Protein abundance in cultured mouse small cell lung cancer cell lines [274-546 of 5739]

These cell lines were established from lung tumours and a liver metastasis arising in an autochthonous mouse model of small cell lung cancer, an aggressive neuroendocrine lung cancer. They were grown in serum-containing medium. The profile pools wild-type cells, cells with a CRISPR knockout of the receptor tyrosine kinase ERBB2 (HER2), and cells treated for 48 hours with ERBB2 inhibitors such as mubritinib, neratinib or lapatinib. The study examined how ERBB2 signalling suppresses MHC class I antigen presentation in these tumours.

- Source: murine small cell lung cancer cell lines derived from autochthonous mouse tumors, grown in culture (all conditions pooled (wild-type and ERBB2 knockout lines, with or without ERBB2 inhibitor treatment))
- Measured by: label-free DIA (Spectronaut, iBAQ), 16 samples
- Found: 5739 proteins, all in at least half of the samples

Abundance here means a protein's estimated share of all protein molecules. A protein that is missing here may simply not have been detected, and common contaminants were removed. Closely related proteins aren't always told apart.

274. Heterogeneous nuclear ribonucleoprotein Q (Syncrip) [Q7TMK9] [640 ppm]
275. Myosin-10 (Myh10) [Q61879] [630 ppm]
276. Cytochrome c oxidase subunit 6B1 (Cox6b1) [P56391] [630 ppm]
277. Peptidyl-prolyl cis-trans isomerase B (Ppib) [P24369] [620 ppm]
278. High mobility group protein B3 (Hmgb3) [O54879] [620 ppm]
279. Cytochrome c oxidase subunit 7A2, mitochondrial (Cox7a2) [P48771] [610 ppm]
280. Calponin-2 (Cnn2) [Q08093] [610 ppm]
281. ATP synthase F(1) complex subunit gamma, mitochondrial (Atp5f1c) [Q91VR2] [610 ppm]
282. Eukaryotic translation initiation factor 3 subunit A (Eif3a) [P23116] [610 ppm]
283. Heterogeneous nuclear ribonucleoprotein D-like (Hnrnpdl) [Q9Z130] [610 ppm]
284. NHP2-like protein 1 (Snu13) [Q9D0T1] [610 ppm]
285. 6-phosphogluconate dehydrogenase, decarboxylating (Pgd) [Q9DCD0] [610 ppm]
286. Small nuclear ribonucleoprotein G (Snrpg) [P62309] [610 ppm]
287. Poly(rC)-binding protein 2 (Pcbp2) [Q61990] [610 ppm]
288. Adenosylhomocysteinase (Ahcy) [P50247] [600 ppm]
289. Chloride intracellular channel protein 1 (Clic1) [Q9Z1Q5] [600 ppm]
290. Serine/threonine-protein phosphatase PP1-gamma catalytic subunit (Ppp1cc) [P63087] [600 ppm]
291. Eukaryotic translation initiation factor 1A (Eif1a) [Q60872] [600 ppm]
292. Eukaryotic translation initiation factor 4H (Eif4h) [Q9WUK2] [600 ppm]
293. Actin-related protein 2/3 complex subunit 1B (Arpc1b) [Q9WV32] [600 ppm]
294. Septin-2 (Septin2) [P42208] [590 ppm]
295. Cytochrome c oxidase subunit 5A, mitochondrial (Cox5a) [P12787] [590 ppm]
296. Large ribosomal subunit protein eL31 (Rpl31) [P62900] [580 ppm]
297. Probable ATP-dependent RNA helicase DDX17 (Ddx17) [Q501J6] [580 ppm]
298. Ras-related protein Rab-11B (Rab11b) [P46638] [580 ppm]
299. TAR DNA-binding protein 43 (Tardbp) [Q921F2] [570 ppm]
300. Large ribosomal subunit protein eL28 (Rpl28) [P41105] [570 ppm]
301. Annexin A6 (Anxa6) [P14824] [560 ppm]
302. Glucose-6-phosphate isomerase (Gpi) [P06745] [560 ppm]
303. Cytochrome b-c1 complex subunit 7 (Uqcrb) [Q9D855] [560 ppm]
304. Acidic leucine-rich nuclear phosphoprotein 32 family member A (Anp32a) [O35381] [560 ppm]
305. ATP synthase peripheral stalk subunit OSCP, mitochondrial (Atp5po) [Q9DB20] [560 ppm]
306. Acyl-CoA-binding protein (Dbi) [P31786] [560 ppm]
307. Actin-related protein 3 (Actr3) [Q99JY9] [550 ppm]
308. Annexin A4 (Anxa4) [P97429] [550 ppm]
309. Coronin-1B (Coro1b) [Q9WUM3] [550 ppm]
310. Serine hydroxymethyltransferase, mitochondrial (Shmt2) [Q9CZN7] [550 ppm]
311. Vesicle-associated membrane protein 8 (Vamp8) [O70404] [550 ppm]
312. Actin-related protein 2/3 complex subunit 2 (Arpc2) [Q9CVB6] [550 ppm]
313. T-complex protein 1 subunit eta (Cct7) [P80313] [540 ppm]
314. Neutral alpha-glucosidase AB (Ganab) [Q8BHN3] [540 ppm]
315. Ubiquitin-like modifier-activating enzyme 1 (Uba1) [Q02053] [530 ppm]
316. Proteasome subunit alpha type-6 (Psma6) [Q9QUM9] [530 ppm]
317. GrpE protein homolog 1, mitochondrial (Grpel1) [Q99LP6] [530 ppm]
318. Heterogeneous nuclear ribonucleoprotein M (Hnrnpm) [Q9D0E1] [520 ppm]
319. Cytochrome c, somatic (Cycs) [P62897] [520 ppm]
320. DAZ-associated protein 1 (Dazap1) [Q9JII5] [520 ppm]
321. Small ubiquitin-related modifier 3 (Sumo3) [Q9Z172] [520 ppm]
322. Elongation factor Tu, mitochondrial (Tufm) [Q8BFR5] [510 ppm]
323. Septin-11 (Septin11) [Q8C1B7] [510 ppm]
324. Proteasome subunit alpha type-5 (Psma5) [Q9Z2U1] [510 ppm]
325. Heat shock 70 kDa protein 4 (Hspa4) [Q61316] [510 ppm]
326. RNA binding motif protein, X-linked-like-1 (Rbmxl1) [Q91VM5] [510 ppm]
327. Splicing factor 3B subunit 5 (Sf3b5) [Q923D4] [510 ppm]
328. Non-selective voltage-gated ion channel VDAC3 (Vdac3) [Q60931] [510 ppm]
329. High mobility group protein HMGI-C (Hmga2) [P52927] [500 ppm]
330. Eukaryotic translation initiation factor 3 subunit L (Eif3l) [Q8QZY1] [500 ppm]
331. ATPase inhibitor, mitochondrial (Atp5if1) [O35143] [500 ppm]
332. Serine/threonine-protein phosphatase 2A 65 kDa regulatory subunit A alpha isoform (Ppp2r1a) [Q76MZ3] [490 ppm]
333. Leucine-rich repeat-containing protein 59 (Lrrc59) [Q922Q8] [490 ppm]
334. Aldehyde dehydrogenase, mitochondrial (Aldh2) [P47738] [490 ppm]
335. Dihydrolipoyl dehydrogenase, mitochondrial (Dld) [O08749] [490 ppm]
336. Protein disulfide-isomerase A6 (Pdia6) [Q922R8] [490 ppm]
337. Bifunctional purine biosynthesis protein ATIC (Atic) [Q9CWJ9] [480 ppm]
338. Serine--tRNA ligase, cytoplasmic (Sars1) [P26638] [480 ppm]
339. Septin-7 (Septin7) [O55131] [480 ppm]
340. Tumor protein D52 (Tpd52) [Q62393] [480 ppm]
341. Eukaryotic translation initiation factor 3 subunit I (Eif3i) [Q9QZD9] [480 ppm]
342. T-complex protein 1 subunit delta (Cct4) [P80315] [480 ppm]
343. Pre-mRNA-processing factor 19 (Prpf19) [Q99KP6] [480 ppm]
344. Actin-related protein 2/3 complex subunit 4 (Arpc4) [P59999] [480 ppm]
345. Microtubule-associated protein RP/EB family member 1 (Mapre1) [Q61166] [470 ppm]
346. ATP synthase peripheral stalk subunit F6, mitochondrial (Atp5pf) [P97450] [470 ppm]
347. Cytochrome c oxidase subunit 5B, mitochondrial (Cox5b) [P19536] [470 ppm]
348. Nucleosome assembly protein 1-like 1 (Nap1l1) [P28656] [470 ppm]
349. Proteasome subunit alpha type-2 (Psma2) [P49722] [470 ppm]
350. Obg-like ATPase 1 (Ola1) [Q9CZ30] [470 ppm]
351. Calpain small subunit 1 (Capns1) [O88456] [470 ppm]
352. Heterogeneous nuclear ribonucleoprotein A0 (Hnrnpa0) [Q9CX86] [470 ppm]
353. Src substrate cortactin (Cttn) [Q60598] [470 ppm]
354. Asparagine--tRNA ligase, cytoplasmic (Nars1) [Q8BP47] [470 ppm]
355. Prohibitin-2 (Phb2) [O35129] [460 ppm]
356. Eukaryotic translation initiation factor 3 subunit F (Eif3f) [Q9DCH4] [460 ppm]
357. ATP synthase peripheral stalk subunit b, mitochondrial (Atp5pb) [Q9CQQ7] [460 ppm]
358. Eukaryotic translation initiation factor 3 subunit B (Eif3b) [Q8JZQ9] [460 ppm]
359. Mesencephalic astrocyte-derived neurotrophic factor (Manf) [Q9CXI5] [460 ppm]
360. Transgelin-3 (Tagln3) [Q9R1Q8] [450 ppm]
361. Ubiquitin-conjugating enzyme E2 N (Ube2n) [P61089] [450 ppm]
362. Actin-related protein 2/3 complex subunit 3 (Arpc3) [Q9JM76] [450 ppm]
363. U1 small nuclear ribonucleoprotein 70 kDa (Snrnp70) [Q62376] [450 ppm]
364. Activated RNA polymerase II transcriptional coactivator p15 (Sub1) [P11031] [450 ppm]
365. Ras GTPase-activating protein-binding protein 2 (G3bp2) [P97379] [450 ppm]
366. Ras-related protein Rab-14 (Rab14) [Q91V41] [440 ppm]
367. Isocitrate dehydrogenase [NADP], mitochondrial (Idh2) [P54071] [440 ppm]
368. Protein arginine N-methyltransferase 1 (Prmt1) [Q9JIF0] [440 ppm]
369. 26S proteasome regulatory subunit 6B (Psmc4) [P54775] [440 ppm]
370. Glucosidase 2 subunit beta (Prkcsh) [O08795] [440 ppm]
371. Myoferlin (Myof) [Q69ZN7] [440 ppm]
372. Transformer-2 protein homolog beta (Tra2b) [P62996] [440 ppm]
373. Ubiquitin carboxyl-terminal hydrolase isozyme L3 (Uchl3) [Q9JKB1] [440 ppm]
374. Thioredoxin domain-containing protein 17 (Txndc17) [Q9CQM5] [440 ppm]
375. Histone-binding protein RBBP4 (Rbbp4) [Q60972] [440 ppm]
376. Malate dehydrogenase, cytoplasmic (Mdh1) [P14152] [440 ppm]
377. Low molecular weight phosphotyrosine protein phosphatase (Acp1) [Q9D358] [430 ppm]
378. ELAV-like protein 1 (Elavl1) [P70372] [430 ppm]
379. Tubulin beta-6 chain (Tubb6) [Q922F4] [430 ppm]
380. EH domain-containing protein 1 (Ehd1) [Q9WVK4] [430 ppm]
381. ATP synthase F(0) complex subunit g, mitochondrial (Atp5mg) [Q9CPQ8] [430 ppm]
382. Guanine nucleotide-binding protein G(I)/G(S)/G(T) subunit beta-2 (Gnb2) [P62880] [430 ppm]
383. Filamin-B (Flnb) [Q80X90] [430 ppm]
384. Cytochrome b-c1 complex subunit 2, mitochondrial (Uqcrc2) [Q9DB77] [430 ppm]
385. Prohibitin 1 (Phb1) [P67778] [420 ppm]
386. Transcription factor BTF3 (Btf3) [Q64152] [420 ppm]
387. Eukaryotic translation initiation factor 4B (Eif4b) [Q8BGD9] [420 ppm]
388. Transcription intermediary factor 1-beta (Trim28) [Q62318] [420 ppm]
389. Parkinson disease protein 7 homolog (Park7) [Q99LX0] [420 ppm]
390. Thioredoxin-like protein 1 (Txnl1) [Q8CDN6] [420 ppm]
391. KH domain-containing, RNA-binding, signal transduction-associated protein 1 (Khdrbs1) [Q60749] [410 ppm]
392. Core-binding factor subunit beta (Cbfb) [Q08024] [410 ppm]
393. NADH dehydrogenase [ubiquinone] 1 alpha subcomplex subunit 9, mitochondrial (Ndufa9) [Q9DC69] [410 ppm]
394. Isocitrate dehydrogenase [NAD] subunit alpha, mitochondrial (Idh3a) [Q9D6R2] [400 ppm]
395. Non-selective voltage-gated ion channel VDAC2 (Vdac2) [Q60930] [400 ppm]
396. Mitochondrial import inner membrane translocase subunit Tim8 A (Timm8a1) [Q9WVA2] [400 ppm]
397. Peroxiredoxin-6 (Prdx6) [O08709] [400 ppm]
398. Cathepsin B (Ctsb) [P10605] [400 ppm]
399. 28 kDa heat- and acid-stable phosphoprotein (Pdap1) [Q3UHX2] [400 ppm]
400. Costars family protein ABRACL (Abracl) [Q4KML4] [400 ppm]
401. Tubulin-specific chaperone A (Tbca) [P48428] [400 ppm]
402. Jupiter microtubule associated homolog 1 (Jpt1) [P97825] [400 ppm]
403. Mitochondrial carrier homolog 2 (Mtch2) [Q791V5] [400 ppm]
404. Eukaryotic translation initiation factor 2 subunit 2 (Eif2s2) [Q99L45] [390 ppm]
405. Importin subunit beta-1 (Kpnb1) [P70168] [390 ppm]
406. Proteasome subunit beta type-2 (Psmb2) [Q9R1P3] [390 ppm]
407. Long-chain specific acyl-CoA dehydrogenase, mitochondrial (Acadl) [P51174] [390 ppm]
408. Glycine--tRNA ligase (Gars1) [Q9CZD3] [390 ppm]
409. Lactoylglutathione lyase (Glo1) [Q9CPU0] [390 ppm]
410. Small ribosomal subunit protein uS7 (Rps5) [P97461] [380 ppm]
411. Adenylyl cyclase-associated protein 1 (Cap1) [P40124] [380 ppm]
412. Cytochrome b5 (Cyb5a) [P56395] [380 ppm]
413. PDZ and LIM domain protein 7 (Pdlim7) [Q3TJD7] [380 ppm]
414. Nucleosome assembly protein 1-like 4 (Nap1l4) [Q78ZA7] [380 ppm]
415. Small nuclear ribonucleoprotein E (Snrpe) [P62305] [380 ppm]
416. Eukaryotic translation initiation factor 3 subunit H (Eif3h) [Q91WK2] [380 ppm]
417. SUMO-conjugating enzyme UBC9 (Ube2i) [P63280] [380 ppm]
418. Protein CDV3 (Cdv3) [Q4VAA2] [380 ppm]
419. Calponin-3 (Cnn3) [Q9DAW9] [380 ppm]
420. Glutamate dehydrogenase 1, mitochondrial (Glud1) [P26443] [370 ppm]
421. Delta-1-pyrroline-5-carboxylate synthase (Aldh18a1) [Q9Z110] [370 ppm]
422. Caprin-1 (Caprin1) [Q60865] [370 ppm]
423. 26S proteasome regulatory subunit 10B (Psmc6) [P62334] [370 ppm]
424. Cyclin-dependent kinase 1 (Cdk1) [P11440] [370 ppm]
425. 26S proteasome regulatory subunit 4 (Psmc1) [P62192] [370 ppm]
426. Catenin delta-1 (Ctnnd1) [P30999] [370 ppm]
427. Integrin beta-1 (Itgb1) [P09055] [370 ppm]
428. Lysine--tRNA ligase (Kars1) [Q99MN1] [370 ppm]
429. Bifunctional phosphoribosylaminoimidazole carboxylase/phosphoribosylaminoimidazole succinocarboxamide synthetase (Paics) [Q9DCL9] [360 ppm]
430. Hypoxanthine-guanine phosphoribosyltransferase (Hprt1) [P00493] [360 ppm]
431. Ras GTPase-activating-like protein IQGAP1 (Iqgap1) [Q9JKF1] [360 ppm]
432. ATP synthase F(1) complex subunit epsilon, mitochondrial (Atp5f1e) [P56382] [360 ppm]
433. Proteasome subunit beta type-5 (Psmb5) [O55234] [360 ppm]
434. Eukaryotic initiation factor 4A-III (Eif4a3) [Q91VC3] [360 ppm]
435. N-alpha-acetyltransferase 50 (Naa50) [Q6PGB6] [360 ppm]
436. Synaptic vesicle membrane protein VAT-1 homolog (Vat1) [Q62465] [350 ppm]
437. Protein ZNRD2 (Znrd2) [P56873] [350 ppm]
438. Cell division control protein 42 homolog (Cdc42) [P60766] [350 ppm]
439. Protein RCC2 (Rcc2) [Q8BK67] [350 ppm]
440. NADH-cytochrome b5 reductase 3 (Cyb5r3) [Q9DCN2] [350 ppm]
441. Thioredoxin-dependent peroxide reductase, mitochondrial (Prdx3) [P20108] [350 ppm]
442. Cytochrome b-c1 complex subunit 1, mitochondrial (Uqcrc1) [Q9CZ13] [350 ppm]
443. BolA-like protein 2 (Bola2) [Q8BGS2] [350 ppm]
444. Plectin (Plec) [Q9QXS1] [350 ppm]
445. Transmembrane emp24 domain-containing protein 10 (Tmed10) [Q9D1D4] [350 ppm]
446. Chromobox protein homolog 5 (Cbx5) [Q61686] [340 ppm]
447. Macrophage-capping protein (Capg) [P24452] [340 ppm]
448. Proteasome subunit beta type-6 (Psmb6) [Q60692] [340 ppm]
449. ADP/ATP translocase 1 (Slc25a4) [P48962] [340 ppm]
450. Jupiter microtubule associated homolog 2 (Jpt2) [Q6PGH2] [340 ppm]
451. UDP-glucose 6-dehydrogenase (Ugdh) [O70475] [340 ppm]
452. Citrate synthase, mitochondrial (Cs) [Q9CZU6] [340 ppm]
453. Poly(rC)-binding protein 1 (Pcbp1) [P60335] [340 ppm]
454. 26S proteasome regulatory subunit 8 (Psmc5) [P62196] [340 ppm]
455. Heterogeneous nuclear ribonucleoprotein U-like protein 2 (Hnrnpul2) [Q00PI9] [340 ppm]
456. Coronin-1C (Coro1c) [Q9WUM4] [340 ppm]
457. 26S proteasome non-ATPase regulatory subunit 7 (Psmd7) [P26516] [340 ppm]
458. Farnesyl pyrophosphate synthase (Fdps) [Q920E5] [330 ppm]
459. Serine/threonine-protein phosphatase 2A catalytic subunit beta isoform (Ppp2cb) [P62715] [330 ppm]
460. 26S proteasome non-ATPase regulatory subunit 11 (Psmd11) [Q8BG32] [330 ppm]
461. Splicing factor U2AF 35 kDa subunit (U2af1) [Q9D883] [330 ppm]
462. Alpha-ketoglutarate dehydrogenase component 4 (Kgd4) [Q9CQX8] [330 ppm]
463. Large ribosomal subunit protein eL37 (Rpl37) [Q9D823] [330 ppm]
464. Tryptophan--tRNA ligase, cytoplasmic (Wars1) [P32921] [330 ppm]
465. Nuclear transport factor 2 (Nutf2) [P61971] [330 ppm]
466. Adapter Sh3bgrl (Sh3bgrl) [Q9JJU8] [330 ppm]
467. Glucose-6-phosphate 1-dehydrogenase X (G6pdx) [Q00612] [330 ppm]
468. F-actin-capping protein subunit alpha-1 (Capza1) [P47753] [330 ppm]
469. ATP synthase F(0) complex subunit e, mitochondrial (Atp5me) [Q06185] [320 ppm]
470. Glutathione reductase, mitochondrial (Gsr) [P47791] [320 ppm]
471. Very-long-chain 3-oxoacyl-CoA reductase (Hsd17b12) [O70503] [320 ppm]
472. NSFL1 cofactor p47 (Nsfl1c) [Q9CZ44] [320 ppm]
473. Cytochrome c oxidase subunit NDUFA4 (Ndufa4) [Q62425] [320 ppm]
474. Calpain-2 catalytic subunit (Capn2) [O08529] [320 ppm]
475. ATP-dependent RNA helicase DHX15 (Dhx15) [O35286] [320 ppm]
476. Ras-related protein Rab-2A (Rab2a) [P53994] [320 ppm]
477. Aminoacyl tRNA synthase complex-interacting multifunctional protein 1 (Aimp1) [P31230] [320 ppm]
478. Proteasome subunit alpha type-3 (Psma3) [O70435] [320 ppm]
479. Eukaryotic translation initiation factor 3 subunit D (Eif3d) [O70194] [320 ppm]
480. Far upstream element-binding protein 2 (Khsrp) [Q3U0V1] [320 ppm]
481. S-adenosylmethionine synthase isoform type-2 (Mat2a) [Q3THS6] [320 ppm]
482. Asparagine synthetase [glutamine-hydrolyzing] (Asns) [Q61024] [320 ppm]
483. Casein kinase II subunit alpha (Csnk2a1) [Q60737] [310 ppm]
484. F-actin-capping protein subunit beta (Capzb) [P47757] [310 ppm]
485. Platelet-activating factor acetylhydrolase IB subunit beta (Pafah1b1) [P63005] [310 ppm]
486. 26S proteasome non-ATPase regulatory subunit 2 (Psmd2) [Q8VDM4] [310 ppm]
487. Lipoma-preferred partner homolog (Lpp) [Q8BFW7] [310 ppm]
488. Ras-related protein Rab-7a (Rab7a) [P51150] [310 ppm]
489. NADH dehydrogenase [ubiquinone] 1 beta subcomplex subunit 4 (Ndufb4) [Q9CQC7] [310 ppm]
490. Elongin-C (Eloc) [P83940] [310 ppm]
491. Cysteine and glycine-rich protein 1 (Csrp1) [P97315] [300 ppm]
492. Plastin-3 (Pls3) [Q99K51] [300 ppm]
493. Cleavage and polyadenylation specificity factor subunit 5 (Nudt21) [Q9CQF3] [300 ppm]
494. Aconitate hydratase, mitochondrial (Aco2) [Q99KI0] [300 ppm]
495. Cytochrome c1, heme protein, mitochondrial (Cyc1) [Q9D0M3] [300 ppm]
496. Guanine nucleotide-binding protein G(i) subunit alpha-2 (Gnai2) [P08752] [300 ppm]
497. NADPH--cytochrome P450 reductase (Por) [P37040] [300 ppm]
498. Catenin alpha-1 (Ctnna1) [P26231] [300 ppm]
499. Hsp90 co-chaperone Cdc37 (Cdc37) [Q61081] [300 ppm]
500. Activator of 90 kDa heat shock protein ATPase homolog 1 (Ahsa1) [Q8BK64] [300 ppm]
501. Translocon-associated protein subunit delta (Ssr4) [Q62186] [290 ppm]
502. Eukaryotic translation initiation factor 5 (Eif5) [P59325] [290 ppm]
503. Nuclear migration protein nudC (Nudc) [O35685] [290 ppm]
504. GMP synthase [glutamine-hydrolyzing] (Gmps) [Q3THK7] [290 ppm]
505. Cytosolic purine 5'-nucleotidase (Nt5c2) [Q3V1L4] [290 ppm]
506. NADH dehydrogenase [ubiquinone] 1 alpha subcomplex subunit 8 (Ndufa8) [Q9DCJ5] [290 ppm]
507. Acidic leucine-rich nuclear phosphoprotein 32 family member B (Anp32b) [Q9EST5] [290 ppm]
508. Protein disulfide-isomerase A4 (Pdia4) [P08003] [290 ppm]
509. Ubiquitin-like protein NEDD8 (Nedd8) [P29595] [290 ppm]
510. H/ACA ribonucleoprotein complex subunit 3 (Nop10) [Q9CQS2] [290 ppm]
511. Aspartate aminotransferase, cytoplasmic (Got1) [P05201] [290 ppm]
512. Protein canopy homolog 2 (Cnpy2) [Q9QXT0] [290 ppm]
513. Proteasome subunit beta type-1 (Psmb1) [O09061] [290 ppm]
514. Mitochondrial import inner membrane translocase subunit Tim13 (Timm13) [P62075] [280 ppm]
515. THO complex subunit 4 (Alyref) [O08583] [280 ppm]
516. Ubiquitin-conjugating enzyme E2 variant 1 (Ube2v1) [Q9CZY3] [280 ppm]
517. GTP-binding protein Rheb (Rheb) [Q921J2] [280 ppm]
518. S-phase kinase-associated protein 1 (Skp1) [Q9WTX5] [280 ppm]
519. Bifunctional glutamate/proline--tRNA ligase (Eprs1) [Q8CGC7] [280 ppm]
520. 26S proteasome non-ATPase regulatory subunit 14 (Psmd14) [O35593] [280 ppm]
521. Serine/arginine-rich splicing factor 6 (Srsf6) [Q3TWW8] [280 ppm]
522. Arginine--tRNA ligase, cytoplasmic (Rars1) [Q9D0I9] [280 ppm]
523. DNA replication licensing factor MCM7 (Mcm7) [Q61881] [280 ppm]
524. Aspartate--tRNA ligase, cytoplasmic (Dars1) [Q922B2] [280 ppm]
525. Cyclin-dependent kinases regulatory subunit 1 (Cks1b) [P61025] [280 ppm]
526. Superoxide dismutase [Mn], mitochondrial (Sod2) [P09671] [280 ppm]
527. CTP synthase 1 (Ctps1) [P70698] [280 ppm]
528. Serine-threonine kinase receptor-associated protein (Strap) [Q9Z1Z2] [280 ppm]
529. Ras-related protein Rap-1A (Rap1a) [P62835] [280 ppm]
530. 26S proteasome regulatory subunit 7 (Psmc2) [P46471] [280 ppm]
531. Membrane-associated progesterone receptor component 1 (Pgrmc1) [O55022] [280 ppm]
532. Platelet-activating factor acetylhydrolase IB subunit alpha1 (Pafah1b3) [Q61205] [280 ppm]
533. Adenylate kinase 2, mitochondrial (Ak2) [Q9WTP6] [270 ppm]
534. Eukaryotic translation initiation factor 4E (Eif4e) [P63073] [270 ppm]
535. Mitotic checkpoint protein BUB3 (Bub3) [Q9WVA3] [270 ppm]
536. Emerin (Emd) [O08579] [270 ppm]
537. Mothers against decapentaplegic homolog 2 (Smad2) [Q62432] [270 ppm]
538. Eukaryotic translation initiation factor 1A, X-chromosomal (Eif1ax) [Q8BMJ3] [270 ppm]
539. Putative RNA-binding protein Luc7-like 2 (Luc7l2) [Q7TNC4] [270 ppm]
540. Ribose-phosphate pyrophosphokinase 1 (Prps1) [Q9D7G0] [270 ppm]
541. Protein-glutamine gamma-glutamyltransferase 2 (Tgm2) [P21981] [270 ppm]
542. Fatty acid synthase (Fasn) [P19096] [270 ppm]
543. Serine/arginine-rich splicing factor 10 (Srsf10) [Q9R0U0] [270 ppm]
544. ADP-sugar pyrophosphatase (Nudt5) [Q9JKX6] [260 ppm]
545. Eukaryotic translation initiation factor 3 subunit C (Eif3c) [Q8R1B4] [260 ppm]
546. Cytochrome b-c1 complex subunit 8 (Uqcrq) [Q9CQ69] [260 ppm]